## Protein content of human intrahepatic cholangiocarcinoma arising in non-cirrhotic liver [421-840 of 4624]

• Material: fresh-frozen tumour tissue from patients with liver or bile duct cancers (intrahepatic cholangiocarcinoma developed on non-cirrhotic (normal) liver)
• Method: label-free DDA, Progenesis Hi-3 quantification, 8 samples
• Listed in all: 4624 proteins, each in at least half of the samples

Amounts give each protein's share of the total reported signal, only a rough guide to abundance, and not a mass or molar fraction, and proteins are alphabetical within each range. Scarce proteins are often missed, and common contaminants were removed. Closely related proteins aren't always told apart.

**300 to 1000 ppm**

| gene name | accession | name |
| --- | --- | --- |
| ABCD3 | P28288 | ATP-binding cassette sub-family D member 3 |
| ADH1B | P00325 | All-trans-retinol dehydrogenase [NAD(+)] ADH1B |
| AIFM2 | Q9BRQ8 | Ferroptosis suppressor protein 1 |
| AK2 | P54819 | Adenylate kinase 2, mitochondrial |
| ALDH1A1 | P00352 | Aldehyde dehydrogenase 1A1 |
| ALDH3A2 | P51648 | Aldehyde dehydrogenase family 3 member A2 |
| ALDOA | P04075 | Fructose-bisphosphate aldolase A |
| AP2B1 | P63010 | AP-2 complex subunit beta |
| APOC3 | P02656 | Apolipoprotein C-III |
| APOO | Q9BUR5 | MICOS complex subunit MIC26 |
| ARCN1 | P48444 | Coatomer subunit delta |
| ARHGDIA | P52565 | Rho GDP-dissociation inhibitor 1 |
| ASPN | Q9BXN1 | Asporin |
| ATP5MK | Q96IX5 | ATP synthase F(0) complex subunit k, mitochondrial |
| ATP6V1A | P38606 | V-type proton ATPase catalytic subunit A |
| C5 | P01031 | Complement C5 |
| C9 | P02748 | Complement component C9 |
| CALD1 | Q05682 | Caldesmon |
| CAPG | P40121 | Macrophage-capping protein |
| CAVIN1 | Q6NZI2 | Caveolae-associated protein 1 |
| CCT5 | P48643 | T-complex protein 1 subunit epsilon |
| CCT7 | Q99832 | T-complex protein 1 subunit eta |
| CCT8 | P50990 | T-complex protein 1 subunit theta |
| CD63 | P08962 | CD63 antigen |
| CLIC1 | O00299 | Chloride intracellular channel protein 1 |
| COL6A3 | P12111 | Collagen alpha-3(VI) chain |
| COMT | P21964 | Catechol O-methyltransferase |
| COPE | O14579 | Coatomer subunit epsilon |
| COPG1 | Q9Y678 | Coatomer subunit gamma-1 |
| CTNNB1 | P35222 | Catenin beta-1 |
| CTSC | P53634 | Dipeptidyl peptidase 1 |
| DCN | P07585 | Decorin |
| DDX17 | Q92841 | Probable ATP-dependent RNA helicase DDX17 |
| DHRS7 | Q9Y394 | Dehydrogenase/reductase SDR family member 7 |
| DLST | P36957 | Dihydrolipoyllysine-residue succinyltransferase component of 2-oxoglutarate dehydrogenase complex, mitochondrial |
| DNAJA1 | P31689 | DnaJ homolog subfamily A member 1 |
| DNAJA2 | O60884 | DnaJ homolog subfamily A member 2 |
| DNAJB11 | Q9UBS4 | DnaJ homolog subfamily B member 11 |
| DNAJC11 | Q9NVH1 | DnaJ homolog subfamily C member 11 |
| DYNC1H1 | Q14204 | Cytoplasmic dynein 1 heavy chain 1 |
| ERH | P84090 | Enhancer of rudimentary homolog |
| ERP29 | P30040 | Endoplasmic reticulum resident protein 29 |
| ERP44 | Q9BS26 | Endoplasmic reticulum resident protein 44 |
| ETFA | P13804 | Electron transfer flavoprotein subunit alpha, mitochondrial |
| FABP1 | P07148 | Fatty acid-binding protein, liver |
| FGA | P02671 | Fibrinogen alpha chain |
| FGG | P02679 | Fibrinogen gamma chain |
| FH | P07954 | Fumarate hydratase, mitochondrial |
| FMOD | Q06828 | Fibromodulin |
| FTL | P02792 | Ferritin light chain |
| FUS | P35637 | RNA-binding protein FUS |
| GAA | P10253 | Lysosomal alpha-glucosidase |
| GALNT2 | Q10471 | Polypeptide N-acetylgalactosaminyltransferase 2 |
| GBA1 | P04062 | Lysosomal acid glucosylceramidase |
| GLG1 | Q92896 | Golgi apparatus protein 1 |
| GNA11 | P29992 | Guanine nucleotide-binding protein subunit alpha-11 |
| GNG12 | Q9UBI6 | Guanine nucleotide-binding protein G(I)/G(S)/G(O) subunit gamma-12 |
| GPNMB | Q14956 | Transmembrane glycoprotein NMB |
| H1-10 | Q92522 | Histone H1.10 |
| H2AC18 | Q6FI13 | Histone H2A type 2-A |
| H2AX | P16104 | Histone H2AX |
| HADH | Q16836 | Hydroxyacyl-coenzyme A dehydrogenase, mitochondrial |
| HLA-B | P01889 | HLA class I histocompatibility antigen, B alpha chain |
| HMOX2 | P30519 | Heme oxygenase 2 |
| HNRNPDL | O14979 | Heterogeneous nuclear ribonucleoprotein D-like |
| HNRNPF | P52597 | Heterogeneous nuclear ribonucleoprotein F |
| HRG | P04196 | Histidine-rich glycoprotein |
| IDH1 | O75874 | Isocitrate dehydrogenase [NADP] cytoplasmic |
| IGHA1 | P01876 | Immunoglobulin heavy constant alpha 1 |
| ILF3 | Q12906 | Interleukin enhancer-binding factor 3 |
| IQGAP1 | P46940 | Ras GTPase-activating-like protein IQGAP1 |
| ITGB2 | P05107 | Integrin beta-2 |
| ITGB5 | P18084 | Integrin beta-5 |
| ITIH3 | Q06033 | Inter-alpha-trypsin inhibitor heavy chain H3 |
| KDELR1 | P24390 | ER lumen protein-retaining receptor 1 |
| LAMB1 | P07942 | Laminin subunit beta-1 |
| LCP1 | P13796 | Plastin-2 |
| LGALS3 | P17931 | Galectin-3 |
| LGALS3BP | Q08380 | Galectin-3-binding protein |
| LMF2 | Q9BU23 | Lipase maturation factor 2 |
| LMNB2 | Q03252 | Lamin-B2 |
| LRPPRC | P42704 | Leucine-rich PPR motif-containing protein, mitochondrial |
| MAL2 | Q969L2 | Protein MAL2 |
| MCCC2 | Q9HCC0 | Methylcrotonoyl-CoA carboxylase beta chain, mitochondrial |
| MGST2 | Q99735 | Microsomal glutathione S-transferase 2 |
| MOGS | Q13724 | Mannosyl-oligosaccharide glucosidase |
| MRPL12 | P52815 | Large ribosomal subunit protein bL12m |
| MT-ND2 | P03891 | NADH-ubiquinone oxidoreductase chain 2 |
| NAP1L4 | Q99733 | Nucleosome assembly protein 1-like 4 |
| NDUFA10 | O95299 | NADH dehydrogenase [ubiquinone] 1 alpha subcomplex subunit 10, mitochondrial |
| NDUFB4 | O95168 | NADH dehydrogenase [ubiquinone] 1 beta subcomplex subunit 4 |
| NDUFB8 | O95169 | NADH dehydrogenase [ubiquinone] 1 beta subcomplex subunit 8, mitochondrial |
| NDUFS8 | O00217 | NADH dehydrogenase [ubiquinone] iron-sulfur protein 8, mitochondrial |
| NDUFV1 | P49821 | NADH dehydrogenase [ubiquinone] flavoprotein 1, mitochondrial |
| NID1 | P14543 | Nidogen-1 |
| OCIAD2 | Q56VL3 | OCIA domain-containing protein 2 |
| P4HA1 | P13674 | Prolyl 4-hydroxylase subunit alpha-1 |
| PABPC4 | Q13310 | Polyadenylate-binding protein 4 |
| PC | P11498 | Pyruvate carboxylase, mitochondrial |
| PDIA4 | P13667 | Protein disulfide-isomerase A4 |
| PML | P29590 | Protein PML |
| PRDX4 | Q13162 | Peroxiredoxin-4 |
| PRDX5 | P30044 | Peroxiredoxin-5, mitochondrial |
| PRDX6 | P30041 | Peroxiredoxin-6 |
| PRKCSH | P14314 | Glucosidase 2 subunit beta |
| PRXL2A | Q9BRX8 | Peroxiredoxin-like 2A |
| PTPRC | P08575 | Receptor-type tyrosine-protein phosphatase C |
| RAB18 | Q9NP72 | Ras-related protein Rab-18 |
| RAB2A | P61019 | Ras-related protein Rab-2A |
| RACK1 | P63244 | Small ribosomal subunit protein RACK1 |
| RHOG | P84095 | Rho-related GTP-binding protein RhoG |
| RNASE3 | P12724 | Eosinophil cationic protein |
| RPL10A | P62906 | Large ribosomal subunit protein uL1 |
| RPL14 | P50914 | Large ribosomal subunit protein eL14 |
| RPL22 | P35268 | Large ribosomal subunit protein eL22 |
| RPL27A | P46776 | Large ribosomal subunit protein uL15 |
| RPL35A | P18077 | Large ribosomal subunit protein eL33 |
| RPS15 | P62841 | Small ribosomal subunit protein uS19 |
| RPS16 | P62249 | Small ribosomal subunit protein uS9 |
| RPS17 | P08708 | Small ribosomal subunit protein eS17 |
| RPS18 | P62269 | Small ribosomal subunit protein uS13 |
| RPS19 | P39019 | Small ribosomal subunit protein eS19 |
| RPS24 | P62847 | Small ribosomal subunit protein eS24 |
| RPS3A | P61247 | Small ribosomal subunit protein eS1 |
| RPS6 | P62753 | Small ribosomal subunit protein eS6 |
| RPS7 | P62081 | Small ribosomal subunit protein eS7 |
| S100A8 | P05109 | Protein S100-A8 |
| SAMM50 | Q9Y512 | Sorting and assembly machinery component 50 homolog |
| SAR1A | Q9NR31 | Small COPII coat GTPase SAR1A |
| SCAMP2 | O15127 | Secretory carrier-associated membrane protein 2 |
| SEC61G | P60059 | Protein transport protein Sec61 subunit gamma |
| SEL1L | Q9UBV2 | Protein sel-1 homolog 1 |
| SET | Q01105 | Protein SET |
| SF3B4 | Q15427 | Splicing factor 3B subunit 4 |
| SHMT2 | P34897 | Serine hydroxymethyltransferase, mitochondrial |
| SIGMAR1 | Q99720 | Sigma non-opioid intracellular receptor 1 |
| SLC12A2 | P55011 | Solute carrier family 12 member 2 |
| SLC4A1 | P02730 | Band 3 anion transport protein |
| SNRPD1 | P62314 | Small nuclear ribonucleoprotein Sm D1 |
| SPCS2 | Q15005 | Signal peptidase complex subunit 2 |
| SQSTM1 | Q13501 | Sequestosome-1 |
| SRP14 | P37108 | Signal recognition particle 14 kDa protein |
| SRP9 | P49458 | Signal recognition particle 9 kDa protein |
| SRPRB | Q9Y5M8 | Signal recognition particle receptor subunit beta |
| STOML2 | Q9UJZ1 | Stomatin-like protein 2, mitochondrial |
| SUN2 | Q9UH99 | SUN domain-containing protein 2 |
| SYNCRIP | O60506 | Heterogeneous nuclear ribonucleoprotein Q |
| THBS2 | P35442 | Thrombospondin-2 |
| TM9SF2 | Q99805 | Transmembrane 9 superfamily member 2 |
| TM9SF3 | Q9HD45 | Transmembrane 9 superfamily member 3 |
| TMED5 | Q9Y3A6 | Transmembrane emp24 domain-containing protein 5 |
| TMPO | P42167 | Lamina-associated polypeptide 2, isoforms beta/gamma |
| TMSB10 | P63313 | Thymosin beta-10 |
| TOMM70 | O94826 | Mitochondrial import receptor subunit TOM70 |
| TOR1AIP1 | Q5JTV8 | Torsin-1A-interacting protein 1 |
| TPD52L2 | O43399 | Tumor protein D54 |
| TRA2B | P62995 | Transformer-2 protein homolog beta |
| TUBB6 | Q9BUF5 | Tubulin beta-6 chain |
| U2AF2 | P26368 | Splicing factor U2AF 65 kDa subunit |
| UGP2 | Q16851 | UTP--glucose-1-phosphate uridylyltransferase |
| UGT2B4 | P06133 | UDP-glucuronosyltransferase 2B4 |
| UGT2B7 | P16662 | UDP-glucuronosyltransferase 2B7 |
| UQCR10 | Q9UDW1 | Cytochrome b-c1 complex subunit 9 |
| VAPB | O95292 | Vesicle-associated membrane protein-associated protein B/C |
| VARS1 | P26640 | Valine--tRNA ligase |
| VCAN | P13611 | Versican core protein |
| VMP1 | Q96GC9 | Vacuole membrane protein 1 |
| YWHAB | P31946 | 14-3-3 protein beta/alpha |
| YWHAG | P61981 | 14-3-3 protein gamma |
| ZMPSTE24 | O75844 | CAAX prenyl protease 1 homolog |

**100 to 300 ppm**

| gene name | accession | protein name |
| --- | --- | --- |
| A2M | P01023 | Alpha-2-macroglobulin |
| AADAC | P22760 | Arylacetamide deacetylase |
| ACADM | P11310 | Medium-chain specific acyl-CoA dehydrogenase, mitochondrial |
| ACO2 | Q99798 | Aconitate hydratase, mitochondrial |
| ACOX1 | Q15067 | Peroxisomal acyl-coenzyme A oxidase 1 |
| ACSL4 | O60488 | Long-chain-fatty-acid--CoA ligase 4 |
| ACTR2 | P61160 | Actin-related protein 2 |
| AFG3L2 | Q9Y4W6 | Mitochondrial inner membrane m-AAA protease component AFG3L2 |
| AGPS | O00116 | Alkyldihydroxyacetonephosphate synthase, peroxisomal |
| AGRN | O00468 | Agrin |
| AGXT | P21549 | Alanine--glyoxylate aminotransferase |
| AKR1C2 | P52895 | Aldo-keto reductase family 1 member C2 |
| ALDH4A1 | P30038 | Delta-1-pyrroline-5-carboxylate dehydrogenase, mitochondrial |
| ALOX5 | P09917 | Polyunsaturated fatty acid 5-lipoxygenase |
| ANXA11 | P50995 | Annexin A11 |
| AOC3 | Q16853 | Amine oxidase [copper-containing] 3 |
| AP1B1 | Q10567 | AP-1 complex subunit beta-1 |
| AP2M1 | Q96CW1 | AP-2 complex subunit mu |
| APOA2 | P02652 | Apolipoprotein A-II |
| APOA4 | P06727 | Apolipoprotein A-IV |
| APOB | P04114 | Apolipoprotein B-100 |
| APOC1 | P02654 | Apolipoprotein C-I |
| ARHGDIB | P52566 | Rho GDP-dissociation inhibitor 2 |
| ARPC4 | P59998 | Actin-related protein 2/3 complex subunit 4 |
| ASS1 | P00966 | Argininosuccinate synthase |
| ATAD3A | Q9NVI7 | ATPase family AAA domain-containing protein 3A |
| ATP1B3 | P54709 | Sodium/potassium-transporting ATPase subunit beta-3 |
| ATP2A3 | Q93084 | Sarcoplasmic/endoplasmic reticulum calcium ATPase 3 |
| ATP6V0D1 | P61421 | V-type proton ATPase subunit d 1 |
| C1QB | P02746 | Complement C1q subcomponent subunit B |
| C4A | P0C0L4 | Complement C4-A |
| CAND1 | Q86VP6 | Cullin-associated NEDD8-dissociated protein 1 |
| CAPN2 | P17655 | Calpain-2 catalytic subunit |
| CAV1 | Q03135 | Caveolin-1 |
| CCT2 | P78371 | T-complex protein 1 subunit beta |
| CCT3 | P49368 | T-complex protein 1 subunit gamma |
| CCT4 | P50991 | T-complex protein 1 subunit delta |
| CCT6A | P40227 | T-complex protein 1 subunit zeta |
| CD74 | P04233 | HLA class II histocompatibility antigen gamma chain |
| CEACAM1 | P13688 | Cell adhesion molecule CEACAM1 |
| CHP1 | Q99653 | Calcineurin B homologous protein 1 |
| CISD2 | Q8N5K1 | CDGSH iron-sulfur domain-containing protein 2 |
| CNDP2 | Q96KP4 | Cytosolic non-specific dipeptidase |
| CNN2 | Q99439 | Calponin-2 |
| COL6A2 | P12110 | Collagen alpha-2(VI) chain |
| COMTD1 | Q86VU5 | Catechol O-methyltransferase domain-containing protein 1 |
| COPB1 | P53618 | Coatomer subunit beta |
| COPB2 | P35606 | Coatomer subunit beta' |
| CORO1C | Q9ULV4 | Coronin-1C |
| COX6A1 | P12074 | Cytochrome c oxidase subunit 6A1, mitochondrial |
| COX6C | P09669 | Cytochrome c oxidase subunit 6C |
| CPS1 | P31327 | Carbamoyl-phosphate synthase [ammonia], mitochondrial |
| CPT2 | P23786 | Carnitine O-palmitoyltransferase 2, mitochondrial |
| CUTA | O60888 | Protein CutA |
| CYBB | P04839 | NADPH oxidase 2 |
| CYCS | P99999 | Cytochrome c |
| CYP2C9 | P11712 | Cytochrome P450 2C9 |
| DBI | P07108 | Acyl-CoA-binding protein |
| DDAH2 | O95865 | Putative hydrolase DDAH2 |
| DDX1 | Q92499 | ATP-dependent RNA helicase DDX1 |
| DDX39A | O00148 | ATP-dependent RNA helicase DDX39A |
| DDX39B | Q13838 | Spliceosome RNA helicase DDX39B |
| DERL1 | Q9BUN8 | Derlin-1 |
| DERL2 | Q9GZP9 | Derlin-2 |
| DNAJC3 | Q13217 | DnaJ homolog subfamily C member 3 |
| DSG2 | Q14126 | Desmoglein-2 |
| DSP | P15924 | Desmoplakin |
| DYNLRB1 | Q9NP97 | Dynein light chain roadblock-type 1 |
| ECHS1 | P30084 | Enoyl-CoA hydratase, mitochondrial |
| EEF1D | P29692 | Elongation factor 1-delta |
| EIF3E | P60228 | Eukaryotic translation initiation factor 3 subunit E |
| EIF3F | O00303 | Eukaryotic translation initiation factor 3 subunit F |
| EIF4A3 | P38919 | Eukaryotic initiation factor 4A-III |
| EIF5A | P63241 | Eukaryotic translation initiation factor 5A-1 |
| EMC3 | Q9P0I2 | ER membrane protein complex subunit 3 |
| ENDOD1 | O94919 | Endonuclease domain-containing 1 protein |
| ENPEP | Q07075 | Glutamyl aminopeptidase |
| EPRS1 | P07814 | Bifunctional glutamate/proline--tRNA ligase |
| ERLIN2 | O94905 | Erlin-2 |
| ERMP1 | Q7Z2K6 | Endoplasmic reticulum metallopeptidase 1 |
| ESYT2 | A0FGR8 | Extended synaptotagmin-2 |
| F11R | Q9Y624 | Junctional adhesion molecule A |
| FAM162A | Q96A26 | Protein FAM162A |
| FAM3C | Q92520 | Protein FAM3C |
| FASN | P49327 | Fatty acid synthase |
| FKBP1A | P62942 | Peptidyl-prolyl cis-trans isomerase FKBP1A |
| FKBP2 | P26885 | Peptidyl-prolyl cis-trans isomerase FKBP2 |
| FKBP9 | O95302 | Peptidyl-prolyl cis-trans isomerase FKBP9 |
| FLOT1 | O75955 | Flotillin-1 |
| FMO3 | P31513 | Flavin-containing monooxygenase 3 |
| GATM | P50440 | Glycine amidinotransferase, mitochondrial |
| GCA | P28676 | Grancalcin |
| GDI1 | P31150 | Rab GDP dissociation inhibitor alpha |
| GDI2 | P50395 | Rab GDP dissociation inhibitor beta |
| GLB1 | P16278 | Beta-galactosidase |
| GNAQ | P50148 | Guanine nucleotide-binding protein G(q) subunit alpha |
| GOT2 | P00505 | Aspartate aminotransferase, mitochondrial |
| GPI | P06744 | Glucose-6-phosphate isomerase |
| GPX3 | P22352 | Glutathione peroxidase 3 |
| GSTK1 | Q9Y2Q3 | Glutathione S-transferase kappa 1 |
| HDLBP | Q00341 | Vigilin |
| HK1 | P19367 | Hexokinase-1 |
| HKDC1 | Q2TB90 | Hexokinase HKDC1 |
| HLA-DRB1 | P01911 | HLA class II histocompatibility antigen, DRB1 beta chain |
| HNRNPAB | Q99729 | Heterogeneous nuclear ribonucleoprotein A/B |
| HNRNPH2 | P55795 | Heterogeneous nuclear ribonucleoprotein H2 |
| HNRNPR | O43390 | Heterogeneous nuclear ribonucleoprotein R |
| HPR | P00739 | Haptoglobin-related protein |
| HPX | P02790 | Hemopexin |
| HSD17B10 | Q99714 | 3-hydroxyacyl-CoA dehydrogenase type-2 |
| HSPH1 | Q92598 | Heat shock protein 105 kDa |
| ICAM1 | P05362 | Intercellular adhesion molecule 1 |
| ILF2 | Q12905 | Interleukin enhancer-binding factor 2 |
| IPO5 | O00410 | Importin-5 |
| ITGA2 | P17301 | Integrin alpha-2 |
| ITGA6 | P23229 | Integrin alpha-6 |
| ITGB4 | P16144 | Integrin beta-4 |
| KPNB1 | Q14974 | Importin subunit beta-1 |
| KTN1 | Q86UP2 | Kinectin |
| LACTB | P83111 | Serine beta-lactamase-like protein LACTB, mitochondrial |
| LAMA4 | Q16363 | Laminin subunit alpha-4 |
| LAP3 | P28838 | Cytosol aminopeptidase |
| LCN2 | P80188 | Neutrophil gelatinase-associated lipocalin |
| LETM1 | O95202 | Mitochondrial proton/calcium exchanger protein |
| LONP1 | P36776 | Lon protease homolog, mitochondrial |
| LPGAT1 | Q92604 | Acyl-CoA:lysophosphatidylglycerol acyltransferase 1 |
| LRP1 | Q07954 | Prolow-density lipoprotein receptor-related protein 1 |
| LSP1 | P33241 | Lymphocyte-specific protein 1 |
| MACROH2A1 | O75367 | Core histone macro-H2A.1 |
| MAN2A1 | Q16706 | Alpha-mannosidase 2 |
| MBOAT7 | Q96N66 | Membrane-bound acylglycerophosphatidylinositol O-acyltransferase MBOAT7 |
| MCAM | P43121 | Cell surface glycoprotein MUC18 |
| MDH1 | P40925 | Malate dehydrogenase, cytoplasmic |
| MFGE8 | Q08431 | Lactadherin |
| MICOS13 | Q5XKP0 | MICOS complex subunit MIC13 |
| MIX23 | Q4VC31 | Protein MIX23 |
| MMP9 | P14780 | Matrix metalloproteinase-9 |
| MPC2 | O95563 | Mitochondrial pyruvate carrier 2 |
| MSN | P26038 | Moesin |
| MT-ATP6 | P00846 | ATP synthase F(0) complex subunit a |
| MTDH | Q86UE4 | Protein LYRIC |
| MYH9 | P35579 | Myosin-9 |
| MYL6 | P60660 | Myosin light polypeptide 6 |
| MYO1B | O43795 | Unconventional myosin-Ib |
| NACA | E9PAV3 | Nascent polypeptide-associated complex subunit alpha, muscle-specific form |
| NCLN | Q969V3 | BOS complex subunit NCLN |
| NCSTN | Q92542 | Nicastrin |
| NDRG1 | Q92597 | Protein NDRG1 |
| NDUFA12 | Q9UI09 | NADH dehydrogenase [ubiquinone] 1 alpha subcomplex subunit 12 |
| NDUFA13 | Q9P0J0 | NADH dehydrogenase [ubiquinone] 1 alpha subcomplex subunit 13 |
| NDUFAF2 | Q8N183 | NADH dehydrogenase [ubiquinone] 1 alpha subcomplex assembly factor 2 |
| NDUFS4 | O43181 | NADH dehydrogenase [ubiquinone] iron-sulfur protein 4, mitochondrial |
| NDUFS7 | O75251 | NADH dehydrogenase [ubiquinone] iron-sulfur protein 7, mitochondrial |
| NDUFV2 | P19404 | NADH dehydrogenase [ubiquinone] flavoprotein 2, mitochondrial |
| NES | P48681 | Nestin |
| NID2 | Q14112 | Nidogen-2 |
| NME1 | P15531 | Nucleoside diphosphate kinase A |
| NME2 | P22392 | Nucleoside diphosphate kinase B |
| NSDHL | Q15738 | Sterol-4-alpha-carboxylate 3-dehydrogenase, decarboxylating |
| NSF | P46459 | Vesicle-fusing ATPase |
| NUCB1 | Q02818 | Nucleobindin-1 |
| NUP93 | Q8N1F7 | Nuclear pore complex protein Nup93 |
| OCIAD1 | Q9NX40 | OCIA domain-containing protein 1 |
| PCBP1 | Q15365 | Poly(rC)-binding protein 1 |
| PCBP2 | Q15366 | Poly(rC)-binding protein 2 |
| PDIA5 | Q14554 | Protein disulfide-isomerase A5 |
| PEF1 | Q9UBV8 | Peflin |
| PHGDH | O43175 | D-3-phosphoglycerate dehydrogenase |
| PLXNB2 | O15031 | Plexin-B2 |
| POLR2E | P19388 | DNA-directed RNA polymerases I, II, and III subunit RPABC1 |
| PON1 | P27169 | Serum paraoxonase/arylesterase 1 |
| PRKDC | P78527 | DNA-dependent protein kinase catalytic subunit |
| PRPF19 | Q9UMS4 | Pre-mRNA-processing factor 19 |
| PRPF8 | Q6P2Q9 | Pre-mRNA-processing-splicing factor 8 |
| PTGIS | Q16647 | Prostacyclin synthase |
| PTMA | P06454 | Prothymosin alpha |
| QPCTL | Q9NXS2 | Glutaminyl-peptide cyclotransferase-like protein |
| RAB5B | P61020 | Ras-related protein Rab-5B |
| RAB8A | P61006 | Ras-related protein Rab-8A |
| RAN | P62826 | GTP-binding nuclear protein Ran |
| RAP2A | P10114 | Ras-related protein Rap-2a |
| RCN3 | Q96D15 | Reticulocalbin-3 |
| RER1 | O15258 | Protein RER1 |
| RPL13 | P26373 | Large ribosomal subunit protein eL13 |
| RPL18A | Q02543 | Large ribosomal subunit protein eL20 |
| RPL19 | P84098 | Large ribosomal subunit protein eL19 |
| RPL24 | P83731 | Large ribosomal subunit protein eL24 |
| RPL27 | P61353 | Large ribosomal subunit protein eL27 |
| RPL28 | P46779 | Large ribosomal subunit protein eL28 |
| RPL31 | P62899 | Large ribosomal subunit protein eL31 |
| RPS12 | P25398 | Small ribosomal subunit protein eS12 |
| RPS25 | P62851 | Small ribosomal subunit protein eS25 |
| RRBP1 | Q9P2E9 | Ribosome-binding protein 1 |
| RSU1 | Q15404 | Ras suppressor protein 1 |
| RUVBL1 | Q9Y265 | RuvB-like 1 |
| RUVBL2 | Q9Y230 | RuvB-like 2 |
| S100A14 | Q9HCY8 | Protein S100-A14 |
| S100A6 | P06703 | Protein S100-A6 |
| SCAMP3 | O14828 | Secretory carrier-associated membrane protein 3 |
| SCP2 | P22307 | Sterol carrier protein 2 |
| SDCBP | O00560 | Syntenin-1 |
| SDF2L1 | Q9HCN8 | Stromal cell-derived factor 2-like protein 1 |
| SEC11A | P67812 | Signal peptidase complex catalytic subunit SEC11A |
| SEC13 | P55735 | Protein SEC13 homolog |
| SELENOI | Q9C0D9 | Ethanolaminephosphotransferase 1 |
| SF3A1 | Q15459 | Splicing factor 3A subunit 1 |
| SF3B3 | Q15393 | Splicing factor 3B subunit 3 |
| SKP1 | P63208 | S-phase kinase-associated protein 1 |
| SLC25A12 | O75746 | Electrogenic aspartate/glutamate antiporter SLC25A12, mitochondrial |
| SLC25A20 | O43772 | Mitochondrial carnitine/acylcarnitine carrier protein |
| SLC25A46 | Q96AG3 | Mitochondrial outer membrane protein SLC25A46 |
| SLC2A3 | P11169 | Solute carrier family 2, facilitated glucose transporter member 3 |
| SNRNP200 | O75643 | U5 small nuclear ribonucleoprotein 200 kDa helicase |
| SNRPA1 | P09661 | U2 small nuclear ribonucleoprotein A' |
| SNRPD2 | P62316 | Small nuclear ribonucleoprotein Sm D2 |
| SPARC | P09486 | SPARC |
| SPCS3 | P61009 | Signal peptidase complex subunit 3 |
| SRSF10 | O75494 | Serine/arginine-rich splicing factor 10 |
| SRSF2 | Q01130 | Serine/arginine-rich splicing factor 2 |
| SSBP1 | Q04837 | Single-stranded DNA-binding protein, mitochondrial |
| SSR2 | P43308 | Translocon-associated protein subunit beta |
| STAT1 | P42224 | Signal transducer and activator of transcription 1-alpha/beta |
| STT3B | Q8TCJ2 | Dolichyl-diphosphooligosaccharide--protein glycosyltransferase subunit STT3B |
| SYNJ2BP | P57105 | Synaptojanin-2-binding protein |
| TACSTD2 | P09758 | Tumor-associated calcium signal transducer 2 |
| TAP1 | Q03518 | Antigen peptide transporter 1 |
| TBL2 | Q9Y4P3 | Transducin beta-like protein 2 |
| TCP1 | P17987 | T-complex protein 1 subunit alpha |
| TECR | Q9NZ01 | Very-long-chain enoyl-CoA reductase |
| TFRC | P02786 | Transferrin receptor protein 1 |
| TGM2 | P21980 | Protein-glutamine gamma-glutamyltransferase 2 |
| THEM6 | Q8WUY1 | Protein THEM6 |
| THY1 | P04216 | Thy-1 membrane glycoprotein |
| TIMM50 | Q3ZCQ8 | Mitochondrial import inner membrane translocase subunit TIM50 |
| TKT | P29401 | Transketolase |
| TM9SF4 | Q92544 | Transmembrane 9 superfamily member 4 |
| TMED4 | Q7Z7H5 | Transmembrane emp24 domain-containing protein 4 |
| TMEM256 | Q8N2U0 | Transmembrane protein 256 |
| TMSB4X | P62328 | Thymosin beta-4 |
| TMT1B | Q6UX53 | Thiol S-methyltransferase TMT1B |
| TOMM6 | Q96B49 | Mitochondrial import receptor subunit TOM6 homolog |
| TPD52 | P55327 | Tumor protein D52 |
| TPT1 | P13693 | Translationally-controlled tumor protein |
| TRAM1 | Q15629 | Translocating chain-associated membrane protein 1 |
| TRIM28 | Q13263 | Transcription intermediary factor 1-beta |
| TUFM | P49411 | Elongation factor Tu, mitochondrial |
| TXN | P10599 | Thioredoxin |
| UBA1 | P22314 | Ubiquitin-like modifier-activating enzyme 1 |
| UGT1A6 | P19224 | UDP-glucuronosyltransferase 1A6 |
| ZHX2 | Q9Y6X8 | Zinc fingers and homeoboxes protein 2 |